**5580157 – Glutaminyl-tRNA synthetase, Aedes aegypti [Q16Q55]**

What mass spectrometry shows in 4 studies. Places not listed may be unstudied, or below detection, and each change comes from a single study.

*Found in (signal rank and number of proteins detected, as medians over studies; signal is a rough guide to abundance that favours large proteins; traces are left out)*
- testis (Aedes aegypti with Wolbachia pipientis) — no. 460 of 2400 (1 study)
- embryo (Aedes aegypti with Wolbachia pipientis) — no. 370 of 1000 (1 study)
- midgut — no. 670 of 2900 (1 study)
- Aag-2 cells (Aedes aegypti with Chikungunya virus) — no. 460 of 1300 (1 study)
- Aag-2 cells — no. 510 of 1400 (1 study)
- larva — no. 520 of 860 (1 study)